**BMP 16:0_20:4**

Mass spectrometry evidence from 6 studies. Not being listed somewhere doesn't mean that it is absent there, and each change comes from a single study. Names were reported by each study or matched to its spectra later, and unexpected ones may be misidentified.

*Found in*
iPSC-derived microglia (Homo sapiens) | 2 studies
HEK293 cells (Homo sapiens) | 1 study
lung (Mus musculus) | 1 study
lung (Mus musculus with Mycobacterium tuberculosis) | 1 study
brain (Mus musculus) | 1 study
microglia (Mus musculus) | 1 study
cortex (Mus musculus) | 1 study

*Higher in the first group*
12 weeks after Mycobacterium tuberculosis infection vs uninfected — lung of adult female BALB/c mice — 1.7x (n=5)